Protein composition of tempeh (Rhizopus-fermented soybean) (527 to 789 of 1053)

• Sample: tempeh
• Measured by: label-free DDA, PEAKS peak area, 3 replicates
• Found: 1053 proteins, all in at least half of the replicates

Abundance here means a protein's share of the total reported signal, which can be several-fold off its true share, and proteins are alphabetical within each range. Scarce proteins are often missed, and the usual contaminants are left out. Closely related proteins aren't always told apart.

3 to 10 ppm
ADF1 (Actin depolymerizing factor 1) from Glycine max; GAPC2 (Glyceraldehyde-3-phosphate dehydrogenase 2, cytosolic) from Oryza sativa; GLYI-7 (lactoylglutathione lyase) from Glycine max; GLYMA_01G140100 (Ribosomal protein L19) from Glycine max; GLYMA_01G239500 (Alpha/beta hydrolase fold-3 domain-containing protein) from Glycine max; GLYMA_02G019600 (Uncharacterized protein) from Glycine max; GLYMA_03G090700 (40S ribosomal protein S6) from Glycine max; GLYMA_03G242600 (Carrier domain-containing protein) from Glycine max; GLYMA_04G099900 (14-3-3 domain-containing protein) from Glycine max; GLYMA_06G005100 (Peptidyl-prolyl cis-trans isomerase) from Glycine max; GLYMA_06G101500 (14-3-3 domain-containing protein) from Glycine max; GLYMA_07G002300 (V-type proton ATPase catalytic subunit A) from Glycine max; GLYMA_07G006900 (Lipoxygenase) from Glycine max; GLYMA_09G214500 (ACB domain-containing protein) from Glycine max; GLYMA_10G066700 (Fructose-bisphosphate aldolase) from Glycine max; GLYMA_13G176000 (SHSP domain-containing protein) from Glycine max; GLYMA_15G042100 (Cupin type-1 domain-containing protein) from Glycine max; GLYMA_16G046500 (40S ribosomal protein S27) from Glycine max; GLYMA_16G073600 (Enoyl reductase (ER) domain-containing protein) from Glycine max; GLYMA_16G092800 (60S ribosomal protein L13a) from Glycine max; GLYMA_17G053200 (ATP-dependent RNA helicase) from Glycine max; GLYMA_18G050600 (Uncharacterized protein) from Glycine max.
GLYMA_19G231900 (AB hydrolase-1 domain-containing protein) from Glycine max; LOC100305477 (V-type proton ATPase subunit G) from Glycine max; LOC100305937 (Cytochrome c domain-containing protein) from Glycine max; LOC100499714 (60S ribosomal protein L22-2) from Glycine max; LOC100499862 (40S ribosomal protein S26) from Glycine max; LOC100499912 (Small ribosomal subunit protein uS10 domain-containing protein) from Glycine max; LOC100499931 (60S ribosomal protein L34) from Glycine max; LOC100500200 (Enoyl reductase (ER) domain-containing protein) from Glycine max; LOC100500215 (Tubulin-specific chaperone A) from Glycine max; LOC100500331 (Uncharacterized protein) from Glycine max; LOC100526893 (Uncharacterized protein) from Glycine max; LOC100527325 (40S ribosomal protein S8) from Glycine max; LOC100527532 (Fructose-bisphosphate aldolase) from Glycine max; LOC100527770 (Stress-response A/B barrel domain-containing protein) from Glycine max; LOC100775182 (Enoyl reductase (ER) domain-containing protein) from Glycine max; LOC100776258 (Protein EXORDIUM-like 2) from Glycine max; LOC100777195 (Inhibitor I9 domain-containing protein) from Glycine max; LOC100777674 (RuBisCO large subunit-binding protein subunit beta chloroplastic) from Glycine max; LOC100778013 (60S ribosomal protein L35) from Glycine max; LOC100778196 (Ig-like domain-containing protein) from Glycine max; LOC100778321 (phosphoglucomutase (alpha-D-glucose-1 6-bisphosphate-dependent)) from Glycine max; LOC100779791 (T-complex protein 1 subunit eta) from Glycine max.
LOC100780731 (Uncharacterized protein) from Glycine max; LOC100782718 (Fumarylacetoacetase-like C-terminal domain-containing protein) from Glycine max; LOC100783307 (Glutaredoxin-dependent peroxiredoxin) from Glycine max; LOC100783333 (Uncharacterized protein) from Glycine max; LOC100784610 (STI1/HOP DP domain-containing protein) from Glycine max; LOC100785611 (Ferredoxin) from Glycine max; LOC100786132 (RRM domain-containing protein) from Glycine max; LOC100788468 (Uncharacterized protein) from Glycine max; LOC100788486 (AAA+ ATPase domain-containing protein) from Glycine max; LOC100789494 (Adenosine kinase) from Glycine max; LOC100790578 (Uncharacterized protein) from Glycine max; LOC100790797 (Uncharacterized protein) from Glycine max; LOC100791278 (NAD(P)-binding domain-containing protein) from Glycine max; LOC100791865 (Dipeptidylpeptidase IV N-terminal domain-containing protein) from Glycine max; LOC100793908 (Enoyl reductase (ER) domain-containing protein) from Glycine max; LOC100794855 (NAD(P)-binding domain-containing protein) from Glycine max; LOC100796742 (Cytochrome c domain-containing protein) from Glycine max; LOC100800698 (Stromal 70 kDa heat shock-related protein chloroplastic) from Glycine max; LOC100800967 (10 kDa chaperonin) from Glycine max; LOC100802570 (Uncharacterized protein) from Glycine max; LOC100802974 (ADP/ATP translocase) from Glycine max; LOC100807083 (Glucosidase 2 subunit beta) from Glycine max.
LOC100807401 (Tubulin alpha chain) from Glycine max; LOC100808580 (Ribosomal protein) from Glycine max; LOC100808731 (Proteasome subunit alpha type) from Glycine max; LOC100809668 (Enoyl reductase (ER) domain-containing protein) from Glycine max; LOC100810476 (glycine--tRNA ligase) from Glycine max; LOC100811253 (Thioredoxin domain-containing protein) from Glycine max; LOC100811997 (Calreticulin) from Glycine max; LOC100812117 (40S ribosomal protein S16) from Glycine max; LOC100813286 (Methanethiol oxidase) from Glycine max; LOC100814039 (Heat shock 70 kDa protein mitochondrial) from Glycine max; LOC100817450 (Aquaporin TIP-type alpha) from Glycine max; LOC100819739 (CCT-theta) from Glycine max; LOC100820626 (Uncharacterized protein) from Glycine max; LOC547631 (Cysteine synthase) from Glycine max; Os11g0455500 (Adenosylhomocysteinase) from Oryza sativa; OsI_05577 (Uncharacterized protein) from Oryza sativa; OsI_09609 (Plasma membrane ATPase) from Oryza sativa; OsI_16384 (Glyceraldehyde-3-phosphate dehydrogenase) from Oryza sativa; OsI_19373 (ADP/ATP translocase) from Oryza sativa; PDIS-2 (Thioredoxin domain-containing protein) from Glycine max; Q42806 (Pyruvate kinase, cytosolic isozyme) from Glycine max; Q94IC4 (Ferritin-2, chloroplastic) from Glycine max.
RHIMIDRAFT_10892 (Plasma membrane ATPase) from Rhizopus microsporus; RHIMIDRAFT_113098 (Uncharacterized protein) from Rhizopus microsporus; RHIMIDRAFT_114946 (Ricin B lectin domain-containing protein) from Rhizopus microsporus; RHIMIDRAFT_119037 (Beta-flanking protein) from Rhizopus microsporus; RHIMIDRAFT_196215 (4-hydroxyphenylpyruvate dioxygenase) from Rhizopus microsporus; RHIMIDRAFT_197577 (Putative mitochondrial phosphate carrier protein) from Rhizopus microsporus; RHIMIDRAFT_199180 (NADH-ubiquinone oxidoreductase 21 kDa subunit) from Rhizopus microsporus; RHIMIDRAFT_199844 (Complex III subunit 7) from Rhizopus microsporus; RHIMIDRAFT_201001 (Electron transfer flavoprotein-ubiquinone oxidoreductase) from Rhizopus microsporus; RHIMIDRAFT_205589 (Ornithine aminotransferase) from Rhizopus microsporus; RHIMIDRAFT_206682 (ATP synthase subunit d mitochondrial) from Rhizopus microsporus; RHIMIDRAFT_210087 (Eukaryotic translation initiation factor 5A) from Rhizopus microsporus; RHIMIDRAFT_210324 (CCT-beta) from Rhizopus microsporus; RHIMIDRAFT_210959 (Ribosomal protein L24) from Rhizopus microsporus; RHIMIDRAFT_217031 (Succinate-CoA ligase subunit beta) from Rhizopus microsporus; RHIMIDRAFT_217899 (Acyl-CoA dehydrogenase NM domain-like protein) from Rhizopus microsporus; RHIMIDRAFT_218074 (fructose-bisphosphatase) from Rhizopus microsporus; RHIMIDRAFT_22734 (40S ribosomal protein S8) from Rhizopus microsporus; RHIMIDRAFT_232543 (EF-hand) from Rhizopus microsporus; RHIMIDRAFT_233822 (Mitochondrial carrier) from Rhizopus microsporus; RHIMIDRAFT_239973 (Cytochrome b-c1 complex subunit Rieske mitochondrial) from Rhizopus microsporus; RHIMIDRAFT_241461 (Ricin B-like lectin) from Rhizopus microsporus.
RHIMIDRAFT_241626 (Isocitrate dehydrogenase) from Rhizopus microsporus; RHIMIDRAFT_244347 (60S ribosomal protein L6) from Rhizopus microsporus; RHIMIDRAFT_249693 (Serine hydroxymethyltransferase) from Rhizopus microsporus; RHIMIDRAFT_260314 (RRM domain-containing protein) from Rhizopus microsporus; RHIMIDRAFT_270137 (isocitrate dehydrogenase (NAD(+))) from Rhizopus microsporus; RHIMIDRAFT_275745 (S-adenosylmethionine synthase) from Rhizopus microsporus; RHIMIDRAFT_278684 (Ribosomal protein L5) from Rhizopus microsporus; RHIMIDRAFT_285628 (Cytochrome c oxidase subunit 6 mitochondrial) from Rhizopus microsporus; RHIMIDRAFT_286074 (2-isopropylmalate synthase) from Rhizopus microsporus; RHIMIDRAFT_286631 (14-3-3 protein) from Rhizopus microsporus; RHIMIDRAFT_286948 (Phosphoenolpyruvate carboxykinase (ATP)) from Rhizopus microsporus; RHIMIDRAFT_287107 (Putative NADH-ubiquinone oxidoreductase) from Rhizopus microsporus; RHIMIDRAFT_289726 (glutamine--fructose-6-phosphate transaminase (isomerizing)) from Rhizopus microsporus; RHIMIDRAFT_291738 (Cytochrome b2 mitochondrial) from Rhizopus microsporus; RHIMIDRAFT_293750 (60S ribosomal protein L20) from Rhizopus microsporus; RHIMIDRAFT_307701 (Calreticulin) from Rhizopus microsporus; RHIMIDRAFT_311670 (NADH-ubiquinone oxidoreductase 24 kDa subunit (Nuo-24)) from Rhizopus microsporus; RHIMIDRAFT_315818 (YcnI-like domain-containing protein) from Rhizopus microsporus; RHIMIDRAFT_32803 (Saccharopine dehydrogenase) from Rhizopus microsporus; RHIMIDRAFT_53893 (Metallo-dependent phosphatase) from Rhizopus microsporus.

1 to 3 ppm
BIP3 (Heat shock 70 kDa protein BIP3) from Oryza sativa; CYN (Cyanate hydratase) from Glycine max; GASA12 (Snakin-2) from Glycine max; GLYMA_02G160500 (HMA domain-containing protein) from Glycine max; GLYMA_05G058100 (L-lactate dehydrogenase) from Glycine max; GLYMA_06G078500 (Proteasome subunit beta) from Glycine max; GLYMA_06G215100 (Thioredoxin domain-containing protein) from Glycine max; GLYMA_08G081400 (PPM-type phosphatase domain-containing protein) from Glycine max; GLYMA_10G258500 (40S ribosomal protein S29) from Glycine max; GLYMA_11G102100 (Alanine--tRNA ligase) from Glycine max; GLYMA_12G097500 (Endoplasmic reticulum transmembrane protein) from Glycine max; GLYMA_14G176900 (14-3-3 domain-containing protein) from Glycine max.
GLYMA_15G038100 (Triose-phosphate isomerase) from Glycine max; GLYMA_15G235500 (Prefoldin subunit 1) from Glycine max; GLYMA_16G153900 (Superoxide dismutase) from Glycine max; GLYMA_17G125700 (Chloroplast RNA binding protein) from Glycine max; GLYMA_19G106800 (Glyceraldehyde-3-phosphate dehydrogenase) from Glycine max; LOC100170734 (Peroxisomal 3-ketoacyl-CoA thiolase) from Glycine max; LOC100306120 (Large ribosomal subunit protein eL14 domain-containing protein) from Glycine max; LOC100306559 (Band 7 domain-containing protein) from Glycine max; LOC100499742 (60S ribosomal protein L31) from Glycine max; LOC100499867 (Cytochrome b-c1 complex subunit 7) from Glycine max; LOC100500046 (60S ribosomal protein L21) from Glycine max; LOC100500093 (40S ribosomal protein S12) from Glycine max.
LOC100500096 (Glutaredoxin-dependent peroxiredoxin) from Glycine max; LOC100526979 (60S ribosomal protein L36) from Glycine max; LOC100527191 (CBS domain-containing protein) from Glycine max; LOC100527218 (Nascent polypeptide-associated complex subunit alpha-like UBA domain-containing protein) from Glycine max; LOC100527275 (Ribosomal protein L19) from Glycine max; LOC100776812 (Non-specific lipid-transfer protein) from Glycine max; LOC100777228 (Uncharacterized protein) from Glycine max; LOC100777232 (Translocon-associated protein subunit alpha) from Glycine max; LOC100777767 (Uncharacterized protein) from Glycine max; LOC100777927 (ATPase inhibitor) from Glycine max; LOC100778357 (UDP-arabinopyranose mutase) from Glycine max; LOC100780407 (FAS1 domain-containing protein) from Glycine max.
LOC100782224 (Remorin C-terminal domain-containing protein) from Glycine max; LOC100782451 (Casein kinase substrate phosphoprotein PP28 domain-containing protein) from Glycine max; LOC100783172 (N-acyl-aliphatic-L-amino acid amidohydrolase) from Glycine max; LOC100784059 (UBX domain-containing protein) from Glycine max; LOC100784561 (Peptidase A1 domain-containing protein) from Glycine max; LOC100784639 (Guanosine nucleotide diphosphate dissociation inhibitor) from Glycine max; LOC100785490 (Superoxide dismutase) from Glycine max; LOC100786683 (BAG domain-containing protein) from Glycine max; LOC100788381 (Peptidase M24 domain-containing protein) from Glycine max; LOC100794235 (Methanethiol oxidase) from Glycine max; LOC100794687 (UBA domain-containing protein) from Glycine max; LOC100794937 (40S ribosomal protein S8) from Glycine max.
LOC100797337 (DUF538 domain-containing protein) from Glycine max; LOC100797805 (CCT-beta) from Glycine max; LOC100799271 (Uncharacterized protein) from Glycine max; LOC100799923 (Enoyl reductase (ER) domain-containing protein) from Glycine max; LOC100800454 (50S ribosomal protein L12 chloroplastic) from Glycine max; LOC100800540 (Outer envelope pore protein 16-2 chloroplastic) from Glycine max; LOC100800668 (Enoyl reductase (ER) domain-containing protein) from Glycine max; LOC100802238 (L-ascorbate peroxidase) from Glycine max; LOC100803701 (50S ribosomal protein L4 chloroplastic) from Glycine max; LOC100804624 (Xylose isomerase) from Glycine max; LOC100804651 (Amine oxidase) from Glycine max; LOC100805255 (T-complex protein 1 subunit alpha) from Glycine max.
LOC100806287 (Uncharacterized protein) from Glycine max; LOC100807957 (ATP-dependent 6-phosphofructokinase) from Glycine max; LOC100809851 (tRNA-binding domain-containing protein) from Glycine max; LOC100809943 (T-complex protein 1 subunit zeta) from Glycine max; LOC100813840 (MBD domain-containing protein) from Glycine max; LOC100814972 (adenylate kinase) from Glycine max; LOC100817735 (UspA domain-containing protein) from Glycine max; LOC100817948 (RNA helicase) from Glycine max; LOC100818117 (Clathrin light chain) from Glycine max; LOC100818725 (Eukaryotic translation initiation factor 3 subunit G) from Glycine max; LOC100818880 (Ribosomal protein L19) from Glycine max; LOC100819819 (AAA+ ATPase domain-containing protein) from Glycine max.
LOC100820115 (EGF-like domain-containing protein) from Glycine max; LOC547523 (Ferric leghemoglobin reductase-2) from Glycine max; OsI_09320 (H(+)-exporting diphosphatase) from Oryza sativa; OsI_26372 (Beta-amylase) from Oryza sativa; OsI_34997 (60S acidic ribosomal protein P0) from Oryza sativa; OsI_39180 (5-methyltetrahydropteroyltriglutamate--homocysteine S-methyltransferase) from Oryza sativa; Q39817 (Calnexin homolog) from Glycine max; RHIMIDRAFT_11028 (Adhesin domain-containing protein) from Rhizopus microsporus; RHIMIDRAFT_13208 (Maleylacetoacetate isomerase) from Rhizopus microsporus; RHIMIDRAFT_138874 (Barwin-like endoglucanase) from Rhizopus microsporus; RHIMIDRAFT_139405 (Isocitrate dehydrogenase) from Rhizopus microsporus; RHIMIDRAFT_185536 (40S ribosomal protein S28) from Rhizopus microsporus.
RHIMIDRAFT_18778 (Peptidyl-prolyl cis-trans isomerase) from Rhizopus microsporus; RHIMIDRAFT_195863 (Protein disulfide-isomerase) from Rhizopus microsporus; RHIMIDRAFT_197120 (Peroxidase) from Rhizopus microsporus; RHIMIDRAFT_199227 (Ribosomal protein L24) from Rhizopus microsporus; RHIMIDRAFT_199319 (Glycine cleavage system H protein) from Rhizopus microsporus; RHIMIDRAFT_199559 (FAD/NAD(P)-binding domain-containing protein) from Rhizopus microsporus; RHIMIDRAFT_199962 (GTP-binding protein rhoA) from Rhizopus microsporus; RHIMIDRAFT_201068 (Thioesterase/thiol ester dehydrase-isomerase) from Rhizopus microsporus; RHIMIDRAFT_202087 (Acetolactate synthase) from Rhizopus microsporus; RHIMIDRAFT_203724 (GDP-mannose 4 6-dehydratase) from Rhizopus microsporus; RHIMIDRAFT_204118 (RanBD1 domain-containing protein) from Rhizopus microsporus; RHIMIDRAFT_204648 (2-nitropropane dioxygenase) from Rhizopus microsporus.
RHIMIDRAFT_207286 (phospholipase D) from Rhizopus microsporus; RHIMIDRAFT_208002 (Coronin) from Rhizopus microsporus; RHIMIDRAFT_208446 (Piwi-domain-containing protein) from Rhizopus microsporus; RHIMIDRAFT_21329 (Rab GDP dissociation inhibitor) from Rhizopus microsporus; RHIMIDRAFT_214692 (Acyl-CoA dehydrogenase NM domain-like protein) from Rhizopus microsporus; RHIMIDRAFT_219719 (Acyl-CoA dehydrogenase NM domain-like protein) from Rhizopus microsporus; RHIMIDRAFT_224864 (S-adenosyl-L-methionine-dependent methyltransferase) from Rhizopus microsporus; RHIMIDRAFT_230196 (Acetyltransferase component of pyruvate dehydrogenase complex) from Rhizopus microsporus; RHIMIDRAFT_231050 (phosphoglucomutase (alpha-D-glucose-1 6-bisphosphate-dependent)) from Rhizopus microsporus; RHIMIDRAFT_231125 (Acetohydroxy-acid reductoisomerase) from Rhizopus microsporus; RHIMIDRAFT_231485 (Heat shock protein 90) from Rhizopus microsporus; RHIMIDRAFT_233856 (Uncharacterized protein) from Rhizopus microsporus.
RHIMIDRAFT_233875 (ATP synthase subunit 4) from Rhizopus microsporus; RHIMIDRAFT_237485 (Cytochrome b5) from Rhizopus microsporus; RHIMIDRAFT_237561 (Heme peroxidase) from Rhizopus microsporus; RHIMIDRAFT_238621 (Acyltransferase ChoActase/COT/CPT) from Rhizopus microsporus; RHIMIDRAFT_240337 (Ubiquitin/40S ribosomal protein S27a fusion protein-like protein) from Rhizopus microsporus; RHIMIDRAFT_243156 (Uncharacterized protein) from Rhizopus microsporus; RHIMIDRAFT_243192 (Aminopeptidase) from Rhizopus microsporus; RHIMIDRAFT_25854 (Ricin B lectin domain-containing protein) from Rhizopus microsporus; RHIMIDRAFT_268168 (Ribosomal protein S1) from Rhizopus microsporus; RHIMIDRAFT_282509 (40S ribosomal protein S4) from Rhizopus microsporus; RHIMIDRAFT_286085 (threonine--tRNA ligase) from Rhizopus microsporus; RHIMIDRAFT_287089 (Elongation factor Tu) from Rhizopus microsporus.
RHIMIDRAFT_288277 (Putative ribosomal protein S15) from Rhizopus microsporus; RHIMIDRAFT_289397 (NADH-ubiquinone oxidoreductase) from Rhizopus microsporus; RHIMIDRAFT_289757 (Uncharacterized protein) from Rhizopus microsporus; RHIMIDRAFT_292704 (60S ribosomal protein L18) from Rhizopus microsporus; RHIMIDRAFT_292763 (Reticulon-like protein) from Rhizopus microsporus; RHIMIDRAFT_296993 (Glutamate decarboxylase) from Rhizopus microsporus; RHIMIDRAFT_307910 (Cystathionine beta-synthase) from Rhizopus microsporus; RHIMIDRAFT_308655 (Large subunit ribosomal protein L9e variant) from Rhizopus microsporus; RHIMIDRAFT_32733 (Proliferation-associated protein 1) from Rhizopus microsporus; RHIMIDRAFT_349 (40S ribosomal protein S24) from Rhizopus microsporus; RHIMIDRAFT_3735 (60S ribosomal protein L6) from Rhizopus microsporus; RHIMIDRAFT_49528 (Bet v1-like protein) from Rhizopus microsporus.
RHIMIDRAFT_64213 (14-3-3 protein) from Rhizopus microsporus.